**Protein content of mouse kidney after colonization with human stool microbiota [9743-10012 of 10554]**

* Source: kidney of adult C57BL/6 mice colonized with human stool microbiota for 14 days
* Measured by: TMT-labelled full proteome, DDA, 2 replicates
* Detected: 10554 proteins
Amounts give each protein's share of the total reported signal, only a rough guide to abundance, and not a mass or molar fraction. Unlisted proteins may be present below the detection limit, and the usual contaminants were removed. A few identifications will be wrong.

Cenpb [P27790]: 0.88 ppm; Maf [P54843]: 0.88 ppm; Glt8d1 [Q6NSU3]: 0.88 ppm; Sh2b2 [Q9JID9]: 0.88 ppm; Znhit6 [Q3UFB2]: 0.88 ppm; Rnf150 [Q5DTZ6]: 0.88 ppm; Vash1 [Q8C1W1]: 0.87 ppm; Znf691 [Q3TDE8]: 0.87 ppm; Ric3 [Q8BPM6]: 0.87 ppm; Rbm48 [Q8K2X2]: 0.87 ppm; Phf21a [Q6ZPK0]: 0.87 ppm; Nsmce4a [G3XA30]: 0.87 ppm; Ptpn18 [Q61152]: 0.87 ppm; Creb3l3 [Q91XE9]: 0.87 ppm; Rbm24 [D3Z4I3]: 0.87 ppm; Rarres1 [F6ZIS7]: 0.87 ppm; Rangrf [Q9JIB0]: 0.86 ppm; Cln3 [Q61124]: 0.86 ppm; Rbm12b2 [Q66JV4]: 0.86 ppm; Ldlrad3 [A2AR95]: 0.86 ppm; Snx11 [Q91WL6]: 0.86 ppm; Yae1d1 [Q9DAY6]: 0.86 ppm; Igf2bp1 [O88477]: 0.85 ppm; Arl4c [P61208]: 0.85 ppm; Dok2 [O70469]: 0.85 ppm; Gnb1l [Q9EQ15]: 0.85 ppm; Cd84 [Q18PI6]: 0.85 ppm; Pnma8a [Q80VM8]: 0.85 ppm; Pms1 [Q8K119]: 0.85 ppm; Msantd2 [Q6NZR2]: 0.85 ppm.
Tor4a [Q8BH02]: 0.85 ppm; Def6 [Q8C2K1]: 0.84 ppm; Pcsk9 [Q80W65]: 0.84 ppm; Dolk [Q8R2Y3]: 0.84 ppm; Ubqln3 [Q8C5U9]: 0.84 ppm; Nol4l [Q6DIB4]: 0.84 ppm; Sema6b [O54951]: 0.84 ppm; Mzt1 [Q8BUR9]: 0.84 ppm; Myh2 [G3UW82]: 0.84 ppm; Abhd17c [Q8VCV1]: 0.84 ppm; Per2 [O54943]: 0.84 ppm; Dact3 [Q0PHV7]: 0.84 ppm; Haus2 [Q9CQS9]: 0.83 ppm; Scnn1g [Q9WU39]: 0.83 ppm; Amigo2 [Q80ZD9]: 0.83 ppm; Orc5 [Q9WUV0]: 0.83 ppm; Orai2 [Q8BH10]: 0.83 ppm; Cpsf4 [Q8BQZ5]: 0.83 ppm; Unc5d [Q8K1S2]: 0.82 ppm; Qser1 [A0A338P6K9]: 0.82 ppm; Aoc1 [Q8JZQ5]: 0.82 ppm; Albfm1 [F8VQ07]: 0.82 ppm; Sfmbt1 [Q9JMD1]: 0.82 ppm; Mrgbp [Q9DAT2]: 0.82 ppm; Rrad [O88667]: 0.82 ppm; Col4a6 [B1AVK5]: 0.82 ppm; Mettl25 [Q6NXH8]: 0.82 ppm; Itgb1bp1 [O35671]: 0.82 ppm; Lrrc61 [Q8R2R5]: 0.82 ppm; Zbtb4 [Q5F293]: 0.82 ppm.
Usp43 [Q8BUM9]: 0.81 ppm; Msh3 [P13705]: 0.81 ppm; Adcyap1r1 [P70205]: 0.81 ppm; Klk5 [Q9D140]: 0.81 ppm; Fam104a [A2A6P4]: 0.81 ppm; Pnliprp2 [P17892]: 0.81 ppm; Whrn [Q80VW5]: 0.81 ppm; Cep290 [Q6A078]: 0.81 ppm; Cdkl1 [Q8CEQ0]: 0.81 ppm; Cip2a [Q8BWY9]: 0.81 ppm; Zcchc7 [B1AX39]: 0.8 ppm; Slc35f2 [Q7TML3]: 0.8 ppm; Tle2 [Q9WVB2]: 0.8 ppm; Arl14ep [Q8BIX3]: 0.8 ppm; Acvrl1 [Q61288]: 0.8 ppm; Folr2 [Q05685]: 0.8 ppm; Josd1 [Q9DBJ6]: 0.79 ppm; Anapc16 [Q9CPV2]: 0.79 ppm; Gimap1 [P70224]: 0.79 ppm; Epc1 [Q8C9X6]: 0.79 ppm; Chst2 [Q80WV3]: 0.79 ppm; Znf451 [Q8C0P7]: 0.79 ppm; Caly [Q9DCA7]: 0.79 ppm; Vwa5b1 [A9Z1V5]: 0.79 ppm; Mfap2 [P55002]: 0.79 ppm; Dvl2 [Q60838]: 0.79 ppm; Arhgef19 [Q8BWA8]: 0.78 ppm; Rsrp1 [Q3UC65]: 0.78 ppm; Kirrel2 [Q7TSU7]: 0.78 ppm; Rgs18 [Q99PG4]: 0.78 ppm.
Selplg [Q62170]: 0.78 ppm; Fam168a [Q8BGZ2]: 0.78 ppm; Tob1 [Q61471]: 0.78 ppm; Pard6a [Q9Z101]: 0.78 ppm; Ell2 [Q3UKU1]: 0.78 ppm; Mst1 [P26928]: 0.78 ppm; Zcchc18 [Q8VD24]: 0.78 ppm; Pttg1 [Q9CQJ7]: 0.78 ppm; Naa60 [Q9DBU2]: 0.78 ppm; Znf32 [Q80V23]: 0.78 ppm; Q9D2X8 (Uncharacterized protein C8orf76 homolog): 0.78 ppm; Slc18a3 [O35304]: 0.78 ppm; Edem1 [Q925U4]: 0.77 ppm; Ano9 [P86044]: 0.77 ppm; Tprkb [Q8QZZ7]: 0.77 ppm; Slc39a4 [Q78IQ7]: 0.77 ppm; Frmd6 [Q8C0V9]: 0.77 ppm; Rtn4rl1 [Q8K0S5]: 0.77 ppm; Trpm2 [Q91YD4]: 0.77 ppm; Itm2a [Q61500]: 0.76 ppm; Ccdc59 [Q8R2N0]: 0.76 ppm; Trim23 [Q8BGX0]: 0.76 ppm; Fcgr4 [A0A0B4J1G0]: 0.76 ppm; Thsd1 [Q9JM61]: 0.76 ppm; Fli1 [P26323]: 0.76 ppm; Osgin1 [Q8VC10]: 0.75 ppm; Cln6 [Q3U466]: 0.75 ppm; Sytl1 [Q99N80]: 0.75 ppm; Cdh9 [P70407]: 0.75 ppm; Prss16 [Q9QXE5]: 0.75 ppm.
Asphd1 [Q2TA57]: 0.75 ppm; Trpc4 [Q9QUQ5]: 0.75 ppm; Hmgcll1 [Q8JZS7]: 0.75 ppm; Smox [Q99K82]: 0.75 ppm; Ebf3 [O08791]: 0.75 ppm; Selenon [D3Z2R5]: 0.75 ppm; Znf260 [Q62513]: 0.75 ppm; Ftsj1 [Q8CBC7]: 0.74 ppm; Cep57 [Q8CEE0]: 0.74 ppm; Znf346 [Q9R0B7]: 0.74 ppm; Mks1 [Q5SW45]: 0.74 ppm; Tro [Q6DIC6]: 0.74 ppm; Sdk1 [Q3UH53]: 0.74 ppm; Neurl1 [Q923S6]: 0.74 ppm; Ephb1 [Q8CBF3]: 0.74 ppm; Cbln4 [Q8BME9]: 0.74 ppm; Bend6 [Q6PFX2]: 0.74 ppm; Tmem130 [Q6NXM3]: 0.74 ppm; Cd276 [Q8VE98]: 0.73 ppm; Bcl2l14 [Q9CPT0]: 0.73 ppm; Foxred2 [Q3USW5]: 0.73 ppm; Cyp2c38 [P56655]: 0.73 ppm; Ing1 [Q9QXV3]: 0.73 ppm; Sh3tc2 [Q80VA5]: 0.73 ppm; Rad9a [Q9Z0F6]: 0.73 ppm; Znf516 [Q7TSH3]: 0.73 ppm; Mroh2a [D3Z750]: 0.73 ppm; Tusc1 [Q673H1]: 0.73 ppm; Npy1r [Q04573]: 0.72 ppm; Prr14l [E9Q7C4]: 0.72 ppm.
Tmem151b [Q68FE7]: 0.72 ppm; Il17ra [Q60943]: 0.72 ppm; Ciz1 [Q8VEH2]: 0.72 ppm; Plxnb3 [Q9QY40]: 0.72 ppm; Enc1 [O35709]: 0.72 ppm; Vezf1 [Q5SXC4]: 0.72 ppm; Zfp358 [E9Q8M1]: 0.72 ppm; Gabrg1 [Q9R0Y8]: 0.72 ppm; Tm2d3 [Q8BJ83]: 0.72 ppm; Ncoa4 [Q5U4H9]: 0.71 ppm; Mdm4 [O35618]: 0.71 ppm; Fam221a [Q8C790]: 0.71 ppm; Cnot8 [Q9D8X5]: 0.71 ppm; Lin52 [Q8CD94]: 0.71 ppm; Tcf7l2 [Q924A0]: 0.71 ppm; Etv4 [P28322]: 0.71 ppm; Or2ag2 [Q9EPF8]: 0.71 ppm; Cntrob [Q8CB62]: 0.7 ppm; Eid2 [Q6X7S9]: 0.7 ppm; Rnf187 [Q8BFX1]: 0.7 ppm; Pcdhb20 [Q91XZ9]: 0.7 ppm; Klhl2 [Q8JZP3]: 0.7 ppm; Mmadhc [Q99LS1]: 0.7 ppm; Cacng7 [P62956]: 0.7 ppm; Znf740 [Q6NZQ6]: 0.7 ppm; Slc25a53 [A2AF28]: 0.7 ppm; Ankrd24 [Q80VM7]: 0.69 ppm; Jade3 [Q6IE82]: 0.69 ppm; Cbfa2t3 [O54972]: 0.69 ppm; Hdac9 [Q99N13]: 0.69 ppm.
Xpa [Q64267]: 0.69 ppm; Ngb [Q9ER97]: 0.69 ppm; Sac3d1 [A6H687]: 0.69 ppm; Ighv5-9-1 [A0A075B5Q6]: 0.69 ppm; Hic1 [Q9R1Y5]: 0.69 ppm; Zfp869 [Q9DC47]: 0.69 ppm; Cep89 [Q9CZX2]: 0.68 ppm; Csgalnact2 [Q8C1F4]: 0.68 ppm; Polr2l [P62876]: 0.68 ppm; Apobr [Q8VBT6]: 0.68 ppm; Adnp2 [Q8CHC8]: 0.68 ppm; Rnf115 [Q9D0C1]: 0.68 ppm; Apol7a [B2RT54]: 0.68 ppm; Lmln [Q8BMN4]: 0.68 ppm; Pdcd7 [Q9WTY1]: 0.67 ppm; Zfp651 [E9PZ11]: 0.67 ppm; Gm12185 [Q5NCB2]: 0.67 ppm; Derl3 [Q9D8K3]: 0.67 ppm; Cdkl2 [Q9QUK0]: 0.67 ppm; Harbi1 [Q8BR93]: 0.67 ppm; Nr1i2 [O54915]: 0.67 ppm; Q8BGK9 (Uncharacterized protein C3orf18 homolog): 0.67 ppm; Mctp2 [Q5RJH2]: 0.67 ppm; Hpdl [Q8K248]: 0.67 ppm; Asb3 [Q9WV72]: 0.66 ppm; Ror2 [Q9Z138]: 0.66 ppm; Bex2 [Q9WTZ8]: 0.66 ppm; Il11ra1 [Q64385]: 0.66 ppm; Slc4a9 [A0A494BA31]: 0.66 ppm; Znf521 [Q6KAS7]: 0.66 ppm.
Gpr39 [Q5U431]: 0.66 ppm; Spry1 [Q9QXV9]: 0.66 ppm; Fyb2 [A2A995]: 0.66 ppm; Wdfy4 [E9Q2M9]: 0.66 ppm; Kansl2 [Q8BQR4]: 0.66 ppm; Rnf128 [Q9D304]: 0.66 ppm; Ggt6 [Q6PDE7]: 0.66 ppm; Spns2 [Q91VM4]: 0.66 ppm; Cep126 [Q0VBV7]: 0.65 ppm; Myom2 [Q14BI5]: 0.65 ppm; Rasd2 [P63032]: 0.65 ppm; Slc25a31 [Q3V132]: 0.65 ppm; Lrrn4 [P59383]: 0.65 ppm; Patz1 [Q5NBY9]: 0.65 ppm; Faap100 [A2ACJ2]: 0.64 ppm; Znf704 [Q9ERQ3]: 0.64 ppm; Spry4 [Q9WTP2]: 0.64 ppm; Rbms3 [Q8BWL5]: 0.64 ppm; BC035947 [B2RQY6]: 0.64 ppm; Hexd [Q3U4H6]: 0.63 ppm; Crabp2 [P22935]: 0.63 ppm; Layn [Q8C351]: 0.63 ppm; Rhoc [Q62159]: 0.63 ppm; Abhd13 [Q80UX8]: 0.63 ppm; Ext1 [P97464]: 0.63 ppm; Asic2 [Q925H0]: 0.63 ppm; Camk1g [Q91VB2]: 0.63 ppm; Kcnn3 [P58391]: 0.63 ppm; Creb3 [Q61817]: 0.63 ppm; Tpbgl [Q8C013]: 0.63 ppm.
Rassf5 [Q5EBH1]: 0.63 ppm; Chrd [Q9Z0E2]: 0.63 ppm; Btbd3 [P58545]: 0.63 ppm; Mapk4 [Q6P5G0]: 0.63 ppm; Adipor2 [Q8BQS5]: 0.63 ppm; Kcnc4 [Q8R1C0]: 0.63 ppm; Tctn1 [Q8BZ64]: 0.62 ppm; Cacna1i [E9Q7P2]: 0.62 ppm; Yaf2 [Q99LW6]: 0.62 ppm; S100pbp [Q9D5K4]: 0.62 ppm; Ssbp3 [Q9D032]: 0.62 ppm; Zfp646 [Q6NV66]: 0.62 ppm; Itprip [Q3TNL8]: 0.62 ppm; Plekhj1 [Q9D240]: 0.62 ppm; Vstm2l [Q6PDS0]: 0.62 ppm; Fgd2 [Q8BY35]: 0.62 ppm; Tnnt3 [Q9QZ47]: 0.62 ppm; Mybpc1 [A0A571BEN1]: 0.61 ppm; Cxcl12 [P40224]: 0.61 ppm; Pknox1 [O70477]: 0.61 ppm; Slitrk6 [Q8C110]: 0.61 ppm; Enox2 [Q8R0Z2]: 0.61 ppm; Sdccag8 [Q80UF4]: 0.61 ppm; Zc3h10 [Q8R205]: 0.61 ppm; Tnrc18 [Q80WC3]: 0.61 ppm; Simc1 [E9Q6E9]: 0.61 ppm; Ppp1r11 [Q8K1L5]: 0.61 ppm; Rcbtb1 [Q6NXM2]: 0.6 ppm; Tmem240 [B2RWJ3]: 0.6 ppm; Gramd1c [Q8CI52]: 0.6 ppm.